Ras-like protein 2 (RAS2) in Saccharomyces cerevisiae [P01120]

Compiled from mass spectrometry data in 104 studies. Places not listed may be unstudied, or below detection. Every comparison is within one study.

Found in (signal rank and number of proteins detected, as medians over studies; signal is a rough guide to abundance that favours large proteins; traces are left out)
- cultured cells; rank 610 of 2900 (86 studies, middle half 530 to 760)
- colonies; rank 600 of 2500 (1 study)
- meiotic cells; rank 950 of 2600 (1 study)

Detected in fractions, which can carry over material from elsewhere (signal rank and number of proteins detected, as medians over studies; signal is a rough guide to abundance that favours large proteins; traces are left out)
- cultured cells, ER membranes, Elo3 immunoisolation; rank 55 of 2100 (1 study)
- cultured cells, carbonate-washed membranes; rank 78 of 2900 (1 study)
- cultured cells, ER membranes, Rtn1 immunoisolation; rank 90 of 1600 (1 study)
- cultured cells, crude membranes; rank 160 of 3500 (1 study)
- cultured cells, vacuoles; rank 180 of 1600 (4 studies, 99 to 290)
- cultured cells, 1,000 g pellet; rank 340 of 3900 (1 study)
- cultured cells, 6,000 g pellet; rank 400 of 4000 (1 study)
- cultured cells, 3,000 g pellet; rank 400 of 3900 (1 study)
- cultured cells, vacuolar membrane; rank 360 of 2600 (1 study)
- cultured cells, 12,000 g pellet; rank 430 of 3600 (1 study)
- cultured cells, mitochondria; rank 440 of 3000 (3 studies, 440 to 570)
- cultured cells, chromatin; rank 530 of 4000 (1 study)
- cultured cells, nucleus; rank 530 of 3300 (1 study)
- cultured cells, insoluble fraction; rank 570 of 3000 (2 studies, 560 to 570)
- cultured cells, 24,000 g pellet; rank 920 of 3400 (1 study)

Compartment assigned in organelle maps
- plasma membrane; yeast cells

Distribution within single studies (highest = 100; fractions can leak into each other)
- fractions of cultured cells: ER membranes, Rtn1 immunoisolation 100, carbonate-washed membranes 47, crude membranes 28, whole 19
- fractions of cultured cells: 30 kDa filter retentate 100, 50 kDa filter retentate 54, 100 kDa filter retentate 25
- fractions of cultured cells: 1,000 g pellet 100, 3,000 g pellet 85, 6,000 g pellet 67, 12,000 g pellet 49, down to 78,000 g pellet 1

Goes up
- wild-type Saccharomyces cerevisiae cells grown in SCD medium; tunicamycin (4 h) vs untreated: 1.7× (n=4)
- Saccharomyces cerevisiae chemostat cultures at dilution rate 0.2 per hour; nitrogen limitation (C/N 30) vs carbon limitation: 1.5× (n=2)
- Saccharomyces cerevisiae chemostat cultures at dilution rate 0.2 per hour; nitrogen limitation (C/N 50) vs carbon limitation: 1.9× (n=2)
- Saccharomyces cerevisiae chemostat cultures at dilution rate 0.2 per hour; nitrogen limitation (C/N 115) vs carbon limitation: 2.2× (n=2)
- Saccharomyces cerevisiae cells; 42 °C for 60 min vs 25 °C, wild type: 4.1× (n=3)
- diploid SK1 budding yeast cells; 10 h vs 0 h in sporulation medium: 1.8× (n=3)
- Saccharomyces cerevisiae BY4741 cells; 2 h glycerol at 37°C vs glucose, wild type: 1.6× (n=4)
- clarified lysate of Saccharomyces cerevisiae BY4742 cells from log-phase culture; desiccated and rehydrated soluble fraction vs total lysate: 1.7× (n=3)
- haploid Saccharomyces cerevisiae cells grown in SCD medium; prior heat shock vs no heat shock, 1 h glucose starvation: 1.5× (n=4)
- haploid Saccharomyces cerevisiae cells grown in SCD medium; prior heat shock vs no heat shock, 20 h glucose starvation: 1.6× (n=4)

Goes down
- Saccharomyces cerevisiae cells; Hsf1 depletion with Msn2/Msn4 deletion vs wild type, at 37 °C for 60 min: 1.9× (n=3)
- Saccharomyces cerevisiae anchor-away strain cells; Hsf1 depletion with Msn2/Msn4 deletion vs control strain, at 37 °C for 30 min: 2.3× (n=3)
- Saccharomyces cerevisiae anchor-away strain cells; Hsf1 depletion with Msn2/Msn4 deletion vs control strain, at 42 °C for 30 min: 1.5× (n=3)
- Saccharomyces cerevisiae cells; 2 h recovery vs YPE growth, wild type: 1.6× (n=3)

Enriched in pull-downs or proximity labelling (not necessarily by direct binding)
- anti-GFP pull-downs from rapamycin-treated Saccharomyces cerevisiae cells; eGFP-Atg8 pull-down (wild-type Ede1) vs untagged control: quantified only in Atg8 with Ede1 (n=4)
- anti-V5 pull-downs of V5-Pdr3 from W303 yeast cells vs anti-V5 pull-downs from W303 yeast cells (no V5 tag control); V5-Pdr3 pull-down vs untagged control, both under import stress: 2.9× (n=2)
- streptavidin pull-downs of biotinylated proteins from isolated mitochondria of Saccharomyces cerevisiae; intermembrane space APEX vs no APEX, wild type: quantified only in WT IMS-APEX (n=4)

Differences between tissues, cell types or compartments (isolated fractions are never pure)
- high-speed sedimentation fractions of cross-linked lysate of Saccharomyces cerevisiae cells expressing Myc-tagged Tpk3; pellet vs supernatant fraction, unstressed: 1.8× higher (n=3)
- Saccharomyces cerevisiae cells expressing Elo3 bait grown in SCD complete medium; Elo3-isolated ER membranes vs whole cell lysate: 3.3× higher (n=3)
- Saccharomyces cerevisiae cells expressing Rtn1 bait grown in SCD complete medium; Rtn1-isolated ER membranes vs whole cell lysate: 4.5× higher (n=3)

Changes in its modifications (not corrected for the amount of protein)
- S188 and/or T195 phosphorylation (P01120): Saccharomyces cerevisiae cells grown in SD medium; 8 days of starvation vs exponential growth, both untreated: quantified only in day 8 untreated (n=3)
- S198 phosphorylation (P01120): Saccharomyces cerevisiae cells grown in SD medium; 8 days of starvation vs exponential growth, both untreated: quantified only in day 8 untreated (n=3)
- S224 phosphorylation (P01120): Saccharomyces cerevisiae BY4741 cells; starvation vs exponential growth: 2.3× higher (n=2)
- S235 phosphorylation (P01120): Saccharomyces cerevisiae cells grown in SD medium; PKA inhibitor vs untreated, in exponential growth: 2.9× higher (n=3)
- S235 phosphorylation (P01120): Saccharomyces cerevisiae wild-type cells grown in synthetic dextrose complete medium; nitrogen starvation vs exponential growth, wild type: 1.8× higher (n=6)
- S235 phosphorylation (P01120): Saccharomyces cerevisiae BY4741 cells; starvation vs exponential growth: 2.1× lower (n=2)
- S238 phosphorylation (P01120): Saccharomyces cerevisiae cells grown in SD medium; PKA inhibitor vs untreated, in exponential growth: 2.9× higher (n=3)
- S238 phosphorylation (P01120): Saccharomyces cerevisiae BY4741 cells; starvation vs exponential growth: 2× lower (n=2)
- T183 phosphorylation (P01120): Saccharomyces cerevisiae wild-type cells grown in synthetic dextrose complete medium; nitrogen starvation vs exponential growth, wild type: 1.6× lower (n=6)
- T227 phosphorylation (P01120): Saccharomyces cerevisiae BY4741 cells; starvation vs exponential growth: 2.9× lower (n=2)
- T240 phosphorylation (P01120): Saccharomyces cerevisiae wild-type cells grown in synthetic dextrose complete medium; nitrogen starvation vs exponential growth, wild type: 1.6× lower (n=6)